**hmgn7 High mobility group nucleosomal-binding domain 7, Danio rerio**

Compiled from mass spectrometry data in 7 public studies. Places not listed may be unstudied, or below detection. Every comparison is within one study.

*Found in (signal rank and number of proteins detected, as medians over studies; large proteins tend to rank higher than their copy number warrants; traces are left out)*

• atrium  rank 570 of 5300 (1 study)
• ventricle  rank 590 of 5000 (1 study)
• telencephalon  rank 180 of 420 (2 studies, 57 to 310)
• eye  rank 500 of 2700 (1 study)
• tectum and habenula  rank 300 of 720 (1 study)
• liver  rank 2700 of 5200 (1 study)
• sperm  rank 2800 of 4700 (1 study)
• PAC2 cells  rank 3800 of 6400 (1 study)

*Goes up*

• zebrafish PAC2 embryonic cell line cultured cells; day 28 (late stationary phase) vs day 4 (early exponential phase): 2.5-fold (n=3)
• zebrafish PAC2 embryonic cell line cultured cells; day 18 (early stationary phase) vs day 7 (mid-exponential phase): 1.9-fold (n=3)